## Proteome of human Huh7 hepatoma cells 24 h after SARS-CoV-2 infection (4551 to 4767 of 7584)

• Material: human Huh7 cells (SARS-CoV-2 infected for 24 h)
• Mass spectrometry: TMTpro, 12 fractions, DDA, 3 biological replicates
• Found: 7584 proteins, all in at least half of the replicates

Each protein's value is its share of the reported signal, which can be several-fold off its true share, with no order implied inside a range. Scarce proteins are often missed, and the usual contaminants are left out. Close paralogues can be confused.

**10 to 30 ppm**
• AAMDC (Mth938 domain-containing protein)
• ABHD11 (sn-1-specific diacylglycerol lipase ABHD11)
• ADCY9 (Adenylate cyclase type 9)
• ADD2 (Beta-adducin)
• AFG2B (ATPase family gene 2 protein homolog B)
• AHCYL2 (Adenosylhomocysteinase 3)
• AMACR (Alpha-methylacyl-CoA racemase)
• AMDHD2 (N-acetylglucosamine-6-phosphate deacetylase)
• ANGPTL3 (Angiopoietin-related protein 3)
• AP5Z1 (AP-5 complex subunit zeta-1)
• ARHGAP12 (Rho GTPase-activating protein 12)
• ASDURF (ASNSD1 upstream open reading frame protein)
• ASPM (Abnormal spindle-like microcephaly-associated protein)
• AZGP1 (Zinc-alpha-2-glycoprotein)
• BCKDK (Branched-chain alpha-ketoacid dehydrogenase kinase)
• BRCA2 (Breast cancer type 2 susceptibility protein)
• BRPF1 (Peregrin)
• BRPF3 (Bromodomain and PHD finger-containing protein 3)
• BTN2A1 (Butyrophilin subfamily 2 member A1)
• C19orf53 (Leydig cell tumor 10 kDa protein homolog)
• CAAP1 (Caspase activity and apoptosis inhibitor 1)
• CAMSAP2 (Calmodulin-regulated spectrin-associated protein 2)
• CASP2 (Caspase-2)
• CASP7 (Caspase-7)
• CBX4 (E3 SUMO-protein ligase CBX4)
• CC2D1B (Coiled-coil and C2 domain-containing protein 1B)
• CCDC25 (Coiled-coil domain-containing protein 25)
• CDC7 (Cell division cycle 7-related protein kinase)
• CENPI (Centromere protein I)
• CEP85 (Centrosomal protein of 85 kDa)
• CGNL1 (Cingulin-like protein 1)
• CHML (Rab proteins geranylgeranyltransferase component A 2)
• CHST14 (Carbohydrate sulfotransferase 14)
• CIAO2B (Cytosolic iron-sulfur assembly component 2B)
• CIB1 (Calcium and integrin-binding protein 1)
• CLASRP (CLK4-associating serine/arginine rich protein)
• CNOT7 (CCR4-NOT transcription complex subunit 7)
• COA1 (Cytochrome c oxidase assembly factor 1 homolog)
• COBLL1 (Cordon-bleu protein-like 1)
• CWC25 (Pre-mRNA-splicing factor CWC25 homolog)
• CYP2J2 (Cytochrome P450 2J2)
• DCAKD (Dephospho-CoA kinase domain-containing protein)
• DCTN6 (Dynactin subunit 6)
• DHPS (Deoxyhypusine synthase)
• DIS3L (DIS3-like exonuclease 1)
• DMXL1 (DmX-like protein 1)
• DNAJB9 (DnaJ homolog subfamily B member 9)
• DOHH (Deoxyhypusine hydroxylase)
• DOLPP1 (Dolichyldiphosphatase 1)
• DTNA (Dystrobrevin alpha)
• DTX3L (E3 ubiquitin-protein ligase DTX3L)
• DUS3L (tRNA-dihydrouridine(47) synthase [NAD(P)(+)]-like)
• DVL2 (Segment polarity protein dishevelled homolog DVL-2)
• DYNC2H1 (Cytoplasmic dynein 2 heavy chain 1)
• EDRF1 (Erythroid differentiation-related factor 1)
• EEPD1 (Endonuclease/exonuclease/phosphatase family domain-containing protein 1)
• EYA3 (Protein phosphatase EYA3)
• FAM20B (Glycosaminoglycan xylosylkinase)
• FAM32A (Protein FAM32A)
• FAM8A1 (Protein FAM8A1)
• FARP2 (FERM, ARHGEF and pleckstrin domain-containing protein 2)
• FBXL12 (F-box/LRR-repeat protein 12)
• FOCAD (Focadhesin)
• FOXP4 (Forkhead box protein P4)
• FOXRED2 (FAD-dependent oxidoreductase domain-containing protein 2)
• FUCA1 (Tissue alpha-L-fucosidase)
• GBA2 (Non-lysosomal glucosylceramidase)
• GCFC2 (Intron Large complex component GCFC2)
• GFER (FAD-linked sulfhydryl oxidase ALR)
• GJB1 (Gap junction beta-1 protein)
• GOLGA8A (Golgin subfamily A member 8A)
• GPALPP1 (GPALPP motifs-containing protein 1)
• GPATCH11 (G patch domain-containing protein 11)
• GRAMD1A (Protein Aster-A)
• GSTZ1 (Maleylacetoacetate isomerase)
• GTF2H2 (General transcription factor IIH subunit 2)
• HMGCS2 (Hydroxymethylglutaryl-CoA synthase, mitochondrial)
• HOMER1 (Homer protein homolog 1)
• IFT27 (Intraflagellar transport protein 27 homolog)
• ING5 (Inhibitor of growth protein 5)
• INPP5K (Inositol polyphosphate 5-phosphatase K)
• ITPR1 (Inositol 1,4,5-trisphosphate-gated calcium channel ITPR1)
• IVNS1ABP (Influenza virus NS1A-binding protein)
• JAG1 (Protein jagged-1)
• KANSL3 (KAT8 regulatory NSL complex subunit 3)
• KCTD5 (BTB/POZ domain-containing protein KCTD5)
• KDM4A (Lysine-specific demethylase 4A)
• KHDC4 (KH homology domain-containing protein 4)
• KTI12 (Protein KTI12 homolog)
• LONP2 (Lon protease homolog 2, peroxisomal)
• MAPKAPK5 (MAP kinase-activated protein kinase 5)
• MCC (Colorectal mutant cancer protein)
• MED20 (Mediator of RNA polymerase II transcription subunit 20)
• MED27 (Mediator of RNA polymerase II transcription subunit 27)
• MED4 (Mediator of RNA polymerase II transcription subunit 4)
• MEMO1 (Protein MEMO1)
• METTL13 (eEF1A lysine and N-terminal methyltransferase)
• METTL15 (12S rRNA N(4)-cytidine methyltransferase METTL15)
• MIF4GD (MIF4G domain-containing protein)
• MOCS1 (Molybdenum cofactor biosynthesis protein 1)
• MPP7 (MAGUK p55 subfamily member 7)
• MRPL33 (Large ribosomal subunit protein bL33m)
• NAA16 (N-alpha-acetyltransferase 16, NatA auxiliary subunit)
• NCAPH2 (Condensin-2 complex subunit H2)
• NCS1 (Neuronal calcium sensor 1)
• NDST1 (Bifunctional heparan sulfate N-deacetylase/N-sulfotransferase 1)
• NF2 (Merlin)
• NFAT5 (Nuclear factor of activated T-cells 5)
• NFYC (Nuclear transcription factor Y subunit gamma)
• NIPA2 (Magnesium transporter NIPA2)
• NQO2 (Ribosyldihydronicotinamide dehydrogenase [quinone])
• NUDT4 (Diphosphoinositol polyphosphate phosphohydrolase 2)
• OBI1 (ORC ubiquitin ligase 1)
• OGFOD3 (2-oxoglutarate and iron-dependent oxygenase domain-containing protein 3)
• OTULINL (Inactive ubiquitin thioesterase OTULINL)
• PAPOLG (Poly(A) polymerase gamma)
• PARS2 (Probable proline--tRNA ligase, mitochondrial)
• PDE3B (cGMP-inhibited 3',5'-cyclic phosphodiesterase 3B)
• PDE4DIP (Myomegalin)
• PEX1 (Peroxisomal ATPase PEX1)
• PFDN6 (Prefoldin subunit 6)
• PHKA2 (Phosphorylase b kinase regulatory subunit alpha, liver isoform)
• PHRF1 (PHD and RING finger domain-containing protein 1)
• PIK3R2 (Phosphatidylinositol 3-kinase regulatory subunit beta)
• PMF1 (Polyamine-modulated factor 1)
• PNISR (Arginine/serine-rich protein PNISR)
• PODXL (Podocalyxin)
• POM121C (Nuclear envelope pore membrane protein POM 121C)
• PON3 (Serum paraoxonase/lactonase 3)
• PPP1CB (Serine/threonine-protein phosphatase PP1-beta catalytic subunit)
• PPP1R2 (Protein phosphatase inhibitor 2)
• PPP2R5E (Serine/threonine-protein phosphatase 2A 56 kDa regulatory subunit epsilon isoform)
• PPP4R3B (Serine/threonine-protein phosphatase 4 regulatory subunit 3B)
• PRKCI (Protein kinase C iota type)
• PROM1 (Prominin-1)
• PTER (N-acetyltaurine hydrolase)
• PTPMT1 (Phosphatidylglycerophosphatase and protein-tyrosine phosphatase 1)
• PTPN13 (Tyrosine-protein phosphatase non-receptor type 13)
• PTPN9 (Tyrosine-protein phosphatase non-receptor type 9)
• RAB33B (Ras-related protein Rab-33B)
• RALBP1 (RalA-binding protein 1)
• RANBP6 (Ran-binding protein 6)
• RAPGEF6 (Rap guanine nucleotide exchange factor 6)
• RASAL2 (Ras GTPase-activating protein nGAP)
• RBM33 (RNA-binding protein 33)
• RBSN (Rabenosyn-5)
• RFX1 (MHC class II regulatory factor RFX1)
• RIOK2 (Serine/threonine-protein kinase RIO2)
• RMND5A (E3 ubiquitin-protein transferase RMND5A)
• RPAP2 (Putative RNA polymerase II subunit B1 CTD phosphatase RPAP2)
• RPL36AL (Ribosomal protein eL42-like)
• RPP25L (Ribonuclease P protein subunit p25-like protein)
• RRAS (Ras-related protein R-Ras)
• RXRB (Retinoic acid receptor RXR-beta)
• SAMD1 (Sterile alpha motif domain-containing protein 1)
• SDHAF2 (Succinate dehydrogenase assembly factor 2, mitochondrial)
• SERINC3 (Serine incorporator 3)
• SERPINB9 (Serpin B9)
• SFR1 (Swi5-dependent recombination DNA repair protein 1 homolog)
• SHPK (Sedoheptulokinase)
• SIN3B (Paired amphipathic helix protein Sin3b)
• SLC19A1 (Reduced folate transporter)
• SLC25A26 (Mitochondrial S-adenosylmethionine carrier protein)
• SLMAP (Sarcolemmal membrane-associated protein)
• SNCA (Alpha-synuclein)
• SRGAP2 (SLIT-ROBO Rho GTPase-activating protein 2)
• SRXN1 (Sulfiredoxin-1)
• SS18L1 (Calcium-responsive transactivator)
• STARD7 (StAR-related lipid transfer protein 7, mitochondrial)
• SUMF1 (Formylglycine-generating enzyme)
• SUMO4 (Small ubiquitin-related modifier 4)
• SYNE1 (Nesprin-1)
• TAX1BP3 (Tax1-binding protein 3)
• TDRD7 (Tudor domain-containing protein 7)
• TEX30 (Testis-expressed protein 30)
• TFR2 (Transferrin receptor protein 2)
• TIGAR (Fructose-2,6-bisphosphatase TIGAR)
• TIMM22 (Mitochondrial import inner membrane translocase subunit Tim22)
• TMED8 (Protein TMED8)
• TMEM41B (Transmembrane protein 41B)
• TMEM9 (Proton-transporting V-type ATPase complex assembly regulator TMEM9)
• TOM1L2 (TOM1-like protein 2)
• TRAF2 (TNF receptor-associated factor 2)
• TRIM26 (Tripartite motif-containing protein 26)
• TRMT2A (tRNA (uracil-5-)-methyltransferase homolog A)
• TSC22D2 (TSC22 domain family protein 2)
• TTC28 (Tetratricopeptide repeat protein 28)
• TTC5 (Tetratricopeptide repeat protein 5)
• TTF2 (Transcription termination factor 2)
• USF1 (Upstream stimulatory factor 1)
• USP33 (Ubiquitin carboxyl-terminal hydrolase 33)
• VPS13A (Intermembrane lipid transfer protein VPS13A)
• VPS26B (Vacuolar protein sorting-associated protein 26B)
• VPS33B (Vacuolar protein sorting-associated protein 33B)
• WASL (Actin nucleation-promoting factor WASL)
• WDR4 (tRNA (guanine-N(7)-)-methyltransferase non-catalytic subunit WDR4)
• WRN (Bifunctional 3'-5' exonuclease/ATP-dependent helicase WRN)
• XIAP (E3 ubiquitin-protein ligase XIAP)
• ZBTB11 (Zinc finger and BTB domain-containing protein 11)
• ZFAND6 (AN1-type zinc finger protein 6)
• ZFP36L2 (mRNA decay activator protein ZFP36L2)
• ZNF143 (Zinc finger protein 143)
• ZNF217 (Zinc finger protein 217)
• ZNF292 (Zinc finger protein 292)
• ZNF346 (Zinc finger protein 346)
• ZNF44 (Zinc finger protein 44)
• ZNF800 (Zinc finger protein 800)

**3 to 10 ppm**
• COMMD9 (COMM domain-containing protein 9)
• CROCC (Rootletin)
• DLG3 (Disks large homolog 3)
• FCGRT (IgG receptor FcRn large subunit p51)
• MTFR1 (Mitochondrial fission regulator 1)
• RRN3 (RNA polymerase I-specific transcription initiation factor RRN3)
• RTN2 (Reticulon-2)
• SRA1 (Steroid receptor RNA activator 1)
• WDR41 (WD repeat-containing protein 41)
• ZKSCAN8 (Zinc finger protein with KRAB and SCAN domains 8)